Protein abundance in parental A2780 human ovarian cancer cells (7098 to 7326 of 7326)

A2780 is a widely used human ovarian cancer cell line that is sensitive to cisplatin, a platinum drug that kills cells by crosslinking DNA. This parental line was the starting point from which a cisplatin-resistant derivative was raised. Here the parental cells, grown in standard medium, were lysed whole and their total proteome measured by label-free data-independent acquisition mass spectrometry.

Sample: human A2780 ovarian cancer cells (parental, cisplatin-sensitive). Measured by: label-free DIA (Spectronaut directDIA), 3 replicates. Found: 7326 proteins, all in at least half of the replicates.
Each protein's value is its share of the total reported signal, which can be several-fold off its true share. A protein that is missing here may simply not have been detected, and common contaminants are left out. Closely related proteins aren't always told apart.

| rank | gene | name | abundance (ppm) |
| --- | --- | --- | --- |
| 7098 | PPM1D | Protein phosphatase 1D | 2.2 |
| 7099 | IDUA | Alpha-L-iduronidase | 2.2 |
| 7100 | OXR1 | Oxidation resistance protein 1 | 2.2 |
| 7101 | RAB4B | Ras-related protein Rab-4B | 2.2 |
| 7102 | TNK2 | Activated CDC42 kinase 1 | 2.2 |
| 7103 | HGFAC | Hepatocyte growth factor activator serine protease | 2.2 |
| 7104 | ZNF530 | Zinc finger protein 530 | 2.2 |
| 7105 | MYBL2 | Myb-related protein B | 2.2 |
| 7106 | LARP1B | La-related protein 1B | 2.1 |
| 7107 | TMEM63A | Mechanosensitive cation channel TMEM63A | 2.1 |
| 7108 | SYNE2 | Nesprin-2 | 2.1 |
| 7109 | SUN1 | SUN domain-containing protein 1 | 2.1 |
| 7110 | RALGAPA2 | Ral GTPase-activating protein subunit alpha-2 | 2.1 |
| 7111 | PALM2AKAP2 | PALM2-AKAP2 fusion protein | 2.1 |
| 7112 | SLC25A25 | Mitochondrial adenyl nucleotide antiporter SLC25A25 | 2.1 |
| 7113 | ZNF805 | Zinc finger protein 805 | 2.1 |
| 7114 | CDKN1A | Cyclin-dependent kinase inhibitor 1 | 2.1 |
| 7115 | PIK3R3 | Phosphatidylinositol 3-kinase regulatory subunit gamma | 2.1 |
| 7116 | SETD5 | Histone-lysine N-methyltransferase SETD5 | 2.1 |
| 7117 | ZNF417 | Zinc finger protein 417 | 2 |
| 7118 | ZNF22 | Zinc finger protein 22 | 2 |
| 7119 | DGKQ | Diacylglycerol kinase theta | 2 |
| 7120 | POLM | DNA-directed DNA/RNA polymerase mu | 2 |
| 7121 | BDP1 | Transcription factor TFIIIB component B'' homolog | 2 |
| 7122 | GIPC3 | PDZ domain-containing protein GIPC3 | 2 |
| 7123 | EME1 | Structure-specific endonuclease subunit EME1 | 2 |
| 7124 | SOSTDC1 | Sclerostin domain-containing protein 1 | 2 |
| 7125 | FBXL6 | F-box/LRR-repeat protein 6 | 2 |
| 7126 | SAMD4A | Protein Smaug homolog 1 | 2 |
| 7127 | CPTP | Ceramide-1-phosphate transfer protein | 1.9 |
| 7128 | KIAA0319L | Dyslexia-associated protein KIAA0319-like protein | 1.9 |
| 7129 | PRKD1 | Serine/threonine-protein kinase D1 | 1.9 |
| 7130 | MAN2B2 | Epididymis-specific alpha-mannosidase | 1.9 |
| 7131 | TOR2A | Torsin-2A | 1.9 |
| 7132 | TMEM201 | Transmembrane protein 201 | 1.9 |
| 7133 | MAST2 | Microtubule-associated serine/threonine-protein kinase 2 | 1.9 |
| 7134 | ANKDD1A | Ankyrin repeat and death domain-containing protein 1A | 1.9 |
| 7135 | ZNF16 | Zinc finger protein 16 | 1.9 |
| 7136 | MARCHF7 | E3 ubiquitin-protein ligase MARCHF7 | 1.9 |
| 7137 | MOCOS | Molybdenum cofactor sulfurase | 1.9 |
| 7138 | ABLIM1 | Actin-binding LIM protein 1 | 1.9 |
| 7139 | ARHGAP27 | Rho GTPase-activating protein 27 | 1.9 |
| 7140 | MARCKS | Myristoylated alanine-rich C-kinase substrate | 1.9 |
| 7141 | TMEM186 | Transmembrane protein 186 | 1.9 |
| 7142 | TADA2B | Transcriptional adapter 2-beta | 1.9 |
| 7143 | TAOK3 | Serine/threonine-protein kinase TAO3 | 1.9 |
| 7144 | ZBTB40 | Zinc finger and BTB domain-containing protein 40 | 1.8 |
| 7145 | SFR1 | Swi5-dependent recombination DNA repair protein 1 homolog | 1.8 |
| 7146 | CLCN3 | H(+)/Cl(-) exchange transporter 3 | 1.8 |
| 7147 | PLAU | Urokinase-type plasminogen activator | 1.8 |
| 7148 | SQLE | Squalene monooxygenase | 1.8 |
| 7149 | NPHP4 | Nephrocystin-4 | 1.8 |
| 7150 | RNFT1 | E3 ubiquitin-protein ligase RNFT1 | 1.8 |
| 7151 | ALDH1A2 | Retinal dehydrogenase 2 | 1.8 |
| 7152 | TLR3 | Toll-like receptor 3 | 1.8 |
| 7153 | DCAKD | Dephospho-CoA kinase domain-containing protein | 1.8 |
| 7154 | SNAI2 | Zinc finger protein SNAI2 | 1.8 |
| 7155 | FOXN3 | Forkhead box protein N3 | 1.8 |
| 7156 | POLH | DNA polymerase eta | 1.8 |
| 7157 | GPRASP2 | G-protein coupled receptor-associated sorting protein 2 | 1.8 |
| 7158 | PACS2 | Phosphofurin acidic cluster sorting protein 2 | 1.8 |
| 7159 | ZNF189 | Zinc finger protein 189 | 1.8 |
| 7160 | APLP1 | Amyloid beta precursor like protein 1 | 1.7 |
| 7161 | ZNF184 | Zinc finger protein 184 | 1.7 |
| 7162 | PTPN3 | Tyrosine-protein phosphatase non-receptor type 3 | 1.7 |
| 7163 | MEGF8 | Multiple epidermal growth factor-like domains protein 8 | 1.7 |
| 7164 | CMYA5 | Cardiomyopathy-associated protein 5 | 1.7 |
| 7165 | KIAA1549 | UPF0606 protein KIAA1549 | 1.7 |
| 7166 | ERCC8 | DNA excision repair protein ERCC-8 | 1.7 |
| 7167 | ZNF521 | Zinc finger protein 521 | 1.7 |
| 7168 | CEP112 | Centrosomal protein of 112 kDa | 1.7 |
| 7169 | E2F8 | Transcription factor E2F8 | 1.7 |
| 7170 | DCLRE1A | DNA cross-link repair 1A protein | 1.7 |
| 7171 | DLG5 | Disks large homolog 5 | 1.7 |
| 7172 | ZNF552 | Zinc finger protein 552 | 1.6 |
| 7173 | TFDP2 | Transcription factor Dp-2 | 1.6 |
| 7174 | FAM89B | Leucine repeat adapter protein 25 | 1.6 |
| 7175 | ZNF331 | Zinc finger protein 331 | 1.6 |
| 7176 | FAM117A | Protein FAM117A | 1.6 |
| 7177 | SCD5 | Stearoyl-CoA desaturase 5 | 1.6 |
| 7178 | CNNM3 | Metal transporter CNNM3 | 1.6 |
| 7179 | PLK4 | Serine/threonine-protein kinase PLK4 | 1.6 |
| 7180 | ZNF44 | Zinc finger protein 44 | 1.6 |
| 7181 | MLLT6 | Protein AF-17 | 1.6 |
| 7182 | ZNF316 | Zinc finger protein 316 | 1.6 |
| 7183 | SLIT1 | Slit homolog 1 protein | 1.6 |
| 7184 | NOTCH1 | Neurogenic locus notch homolog protein 1 | 1.6 |
| 7185 | ATP2B4 | Plasma membrane calcium-transporting ATPase 4 | 1.5 |
| 7186 | ZFP90 | Zinc finger protein 90 homolog | 1.5 |
| 7187 | DEPDC1 | DEP domain-containing protein 1A | 1.5 |
| 7188 | PPP1R13B | Apoptosis-stimulating of p53 protein 1 | 1.5 |
| 7189 | ZCCHC7 | Zinc finger CCHC domain-containing protein 7 | 1.5 |
| 7190 | CNNM4 | Metal transporter CNNM4 | 1.5 |
| 7191 | PTPN18 | Tyrosine-protein phosphatase non-receptor type 18 | 1.5 |
| 7192 | RUSF1 | RUS family member 1 | 1.5 |
| 7193 | ANK1 | Ankyrin-1 | 1.5 |
| 7194 | LNPK | Endoplasmic reticulum junction formation protein lunapark | 1.5 |
| 7195 | ZNF211 | Zinc finger protein 211 | 1.5 |
| 7196 | RBAK | RB-associated KRAB zinc finger protein | 1.5 |
| 7197 | SLC29A2 | Equilibrative nucleoside transporter 2 | 1.5 |
| 7198 | CENPX | Centromere protein X | 1.5 |
| 7199 | KDELR3 | ER lumen protein-retaining receptor 3 | 1.4 |
| 7200 | CCDC91 | Coiled-coil domain-containing protein 91 | 1.4 |
| 7201 | IFT20 | Intraflagellar transport protein 20 homolog | 1.4 |
| 7202 | RUSC2 | AP-4 complex accessory subunit RUSC2 | 1.4 |
| 7203 | NFATC1 | Nuclear factor of activated T-cells, cytoplasmic 1 | 1.4 |
| 7204 | ASAP3 | Arf-GAP with SH3 domain, ANK repeat and PH domain-containing protein 3 | 1.4 |
| 7205 | SLX4IP | Protein SLX4IP | 1.4 |
| 7206 | CNST | Consortin | 1.4 |
| 7207 | SLC8A1 | Sodium/calcium exchanger 1 | 1.4 |
| 7208 | ZNF329 | Zinc finger protein 329 | 1.4 |
| 7209 | PPP1R37 | Protein phosphatase 1 regulatory subunit 37 | 1.4 |
| 7210 | MDM4 | Protein Mdm4 | 1.4 |
| 7211 | WFS1 | Wolframin | 1.4 |
| 7212 | CENPO | Centromere protein O | 1.4 |
| 7213 | SUPT3H | Transcription initiation protein SPT3 homolog | 1.4 |
| 7214 | PBXIP1 | Pre-B-cell leukemia transcription factor-interacting protein 1 | 1.3 |
| 7215 | SLC12A7 | Solute carrier family 12 member 7 | 1.3 |
| 7216 | SDC1 | Syndecan-1 | 1.3 |
| 7217 | ZNF467 | Zinc finger protein 467 | 1.3 |
| 7218 | HECW2 | E3 ubiquitin-protein ligase HECW2 | 1.3 |
| 7219 | SNRNP35 | U11/U12 small nuclear ribonucleoprotein 35 kDa protein | 1.3 |
| 7220 | JMY | Junction-mediating and -regulatory protein | 1.3 |
| 7221 | PPP2R3C | Serine/threonine-protein phosphatase 2A regulatory subunit B'' subunit gamma | 1.3 |
| 7222 | CNTLN | Centlein | 1.3 |
| 7223 | PKMYT1 | Membrane-associated tyrosine- and threonine-specific cdc2-inhibitory kinase | 1.3 |
| 7224 | CCDC186 | Coiled-coil domain-containing protein 186 | 1.3 |
| 7225 | PGAP4 | GPI-N-acetylgalactosamine transferase PGAP4 | 1.3 |
| 7226 | SGSM3 | Small G protein signaling modulator 3 | 1.2 |
| 7227 | EGFL7 | Epidermal growth factor-like protein 7 | 1.2 |
| 7228 | MROH1 | Maestro heat-like repeat-containing protein family member 1 | 1.2 |
| 7229 | UBASH3A | Ubiquitin-associated and SH3 domain-containing protein A | 1.2 |
| 7230 | SKIL | Ski-like protein | 1.2 |
| 7231 | DNAAF9 | Dynein axonemal assembly factor 9 | 1.2 |
| 7232 | ZNF709 | Zinc finger protein 709 | 1.2 |
| 7233 | ZNF888 | Zinc finger protein 888 | 1.2 |
| 7234 | TJP3 | Tight junction protein ZO-3 | 1.2 |
| 7235 | ASH1L | Histone-lysine N-methyltransferase ASH1L | 1.2 |
| 7236 | CCNDBP1 | Cyclin-D1-binding protein 1 | 1.1 |
| 7237 | PANX1 | Pannexin-1 | 1.1 |
| 7238 | ZNF317 | Zinc finger protein 317 | 1.1 |
| 7239 | MAST1 | Microtubule-associated serine/threonine-protein kinase 1 | 1.1 |
| 7240 | ZNF597 | Zinc finger protein 597 | 1.1 |
| 7241 | LRP4 | Low-density lipoprotein receptor-related protein 4 | 1.1 |
| 7242 | RNF8 | E3 ubiquitin-protein ligase RNF8 | 1.1 |
| 7243 | ZFYVE1 | Zinc finger FYVE domain-containing protein 1 | 1.1 |
| 7244 | MCM10 | Protein MCM10 homolog | 1.1 |
| 7245 | ATP10A | Phospholipid-transporting ATPase VA | 1 |
| 7246 | KRIT1 | Krev interaction trapped protein 1 | 1 |
| 7247 | TCHP | Trichoplein keratin filament-binding protein | 1 |
| 7248 | FAM234B | Protein FAM234B | 1 |
| 7249 | YAE1 | Protein YAE1 homolog | 1 |
| 7250 | TNS3 | Tensin-3 | 1 |
| 7251 | DENND4A | C-myc promoter-binding protein | 0.99 |
| 7252 | TPST2 | Protein-tyrosine sulfotransferase 2 | 0.99 |
| 7253 | MOB3C | MOB kinase activator 3C | 0.98 |
| 7254 | TNFRSF19 | Tumor necrosis factor receptor superfamily member 19 | 0.98 |
| 7255 | APC2 | Adenomatous polyposis coli protein 2 | 0.97 |
| 7256 | ZC3H12A | Endoribonuclease ZC3H12A | 0.96 |
| 7257 | NFATC2 | Nuclear factor of activated T-cells, cytoplasmic 2 | 0.95 |
| 7258 | MINDY4 | Probable ubiquitin carboxyl-terminal hydrolase MINDY-4 | 0.94 |
| 7259 | MAP9 | Microtubule-associated protein 9 | 0.94 |
| 7260 | REST | RE1-silencing transcription factor | 0.94 |
| 7261 | ZFPM1 | Zinc finger protein ZFPM1 | 0.93 |
| 7262 | USP37 | Ubiquitin carboxyl-terminal hydrolase 37 | 0.93 |
| 7263 | RCBTB1 | RCC1 and BTB domain-containing protein 1 | 0.89 |
| 7264 | SCARF2 | Scavenger receptor class F member 2 | 0.89 |
| 7265 | BNIP3 | BCL2/adenovirus E1B 19 kDa protein-interacting protein 3 | 0.87 |
| 7266 | ZBTB47/ZNF652 | Zinc finger and BTB domain-containing protein 47 | 0.86 |
| 7267 | ZBTB1 | Zinc finger and BTB domain-containing protein 1 | 0.85 |
| 7268 | ZNF692 | Zinc finger protein 692 | 0.85 |
| 7269 | RAD51D | DNA repair protein RAD51 homolog 4 | 0.84 |
| 7270 | ZNF793 | Zinc finger protein 793 | 0.83 |
| 7271 | SLF2 | SMC5-SMC6 complex localization factor protein 2 | 0.83 |
| 7272 | GLI1 | Zinc finger protein GLI1 | 0.81 |
| 7273 | GLI4 | Zinc finger protein GLI4 | 0.81 |
| 7274 | ZNF33A/ZNF33B | Zinc finger protein 33A | 0.8 |
| 7275 | YJU2B | Probable splicing factor YJU2B | 0.79 |
| 7276 | CENPU | Centromere protein U | 0.79 |
| 7277 | CLCN6 | H(+)/Cl(-) exchange transporter 6 | 0.78 |
| 7278 | ZNF584 | Zinc finger protein 584 | 0.76 |
| 7279 | SLC16A10 | Monocarboxylate transporter 10 | 0.76 |
| 7280 | UPK3B | Uroplakin-3b | 0.76 |
| 7281 | ASB13 | Ankyrin repeat and SOCS box protein 13 | 0.75 |
| 7282 | FBF1 | Fas-binding factor 1 | 0.75 |
| 7283 | TTC3 | E3 ubiquitin-protein ligase TTC3 | 0.75 |
| 7284 | RMND5B | E3 ubiquitin-protein transferase RMND5B | 0.73 |
| 7285 | MFSD14B | Hippocampus abundant transcript-like protein 1 | 0.73 |
| 7286 | UNC93B1 | Protein unc-93 homolog B1 | 0.71 |
| 7287 | ZNF410 | Zinc finger protein 410 | 0.68 |
| 7288 | ZNF696 | Zinc finger protein 696 | 0.68 |
| 7289 | DYRK1B | Dual specificity tyrosine-phosphorylation-regulated kinase 1B | 0.68 |
| 7290 | ZSCAN25 | Zinc finger and SCAN domain-containing protein 25 | 0.68 |
| 7291 | HERPUD1 | Homocysteine-responsive endoplasmic reticulum-resident ubiquitin-like domain member 1 protein | 0.67 |
| 7292 | VANGL2 | Vang-like protein 2 | 0.66 |
| 7293 | TRMT44 | Probable tRNA (uracil-O(2)-)-methyltransferase | 0.64 |
| 7294 | ZNF423 | Zinc finger protein 423 | 0.64 |
| 7295 | ANKRD13B | Ankyrin repeat domain-containing protein 13B | 0.6 |
| 7296 | ZNF71 | Endothelial zinc finger protein induced by tumor necrosis factor alpha | 0.6 |
| 7297 | TBC1D14 | TBC1 domain family member 14 | 0.6 |
| 7298 | ROR2 | Tyrosine-protein kinase transmembrane receptor ROR2 | 0.6 |
| 7299 | SLC39A9 | Zinc transporter ZIP9 | 0.57 |
| 7300 | ZNF275 | Zinc finger protein 275 | 0.57 |
| 7301 | TATDN2 | 3'-5' RNA nuclease TATDN2 | 0.56 |
| 7302 | FBXL8 | F-box/LRR-repeat protein 8 | 0.56 |
| 7303 | ZDHHC18 | Palmitoyltransferase ZDHHC18 | 0.55 |
| 7304 | PMS2CL | Protein PMS2CL | 0.55 |
| 7305 | KDM4C | Lysine-specific demethylase 4C | 0.53 |
| 7306 | PRR14 | Proline-rich protein 14 | 0.52 |
| 7307 | LMF2 | Lipase maturation factor 2 | 0.51 |
| 7308 | ZNF14 | Zinc finger protein 14 | 0.5 |
| 7309 | SH3BP5 | SH3 domain-binding protein 5 | 0.49 |
| 7310 | KMT5C | Histone-lysine N-methyltransferase KMT5C | 0.49 |
| 7311 | ZNF562 | Zinc finger protein 562 | 0.45 |
| 7312 | ANKRD44 | Serine/threonine-protein phosphatase 6 regulatory ankyrin repeat subunit B | 0.42 |
| 7313 | TTLL4 | Tubulin monoglutamylase TTLL4 | 0.42 |
| 7314 | UBE2J1 | Ubiquitin-conjugating enzyme E2 J1 | 0.42 |
| 7315 | ARMCX5 | Armadillo repeat-containing X-linked protein 5 | 0.4 |
| 7316 | ARHGEF26 | Rho guanine nucleotide exchange factor 26 | 0.38 |
| 7317 | PPIC | Peptidyl-prolyl cis-trans isomerase C | 0.36 |
| 7318 | ITM2B | Integral membrane protein 2B | 0.31 |
| 7319 | PWWP3B | PWWP domain-containing DNA repair factor 3B | 0.3 |
| 7320 | FAM210B | Protein FAM210B, mitochondrial | 0.28 |
| 7321 | UPP2 | Uridine phosphorylase 2 | 0.28 |
| 7322 | ZNF200 | Zinc finger protein 200 | 0.23 |
| 7323 | KLHDC10 | Kelch domain-containing protein 10 | 0.22 |
| 7324 | ULK4 | Serine/threonine-protein kinase ULK4 | 0.22 |
| 7325 | USP45 | Ubiquitin carboxyl-terminal hydrolase 45 | 0.21 |
| 7326 | PDE3B | cGMP-inhibited 3',5'-cyclic phosphodiesterase 3B | 0.16 |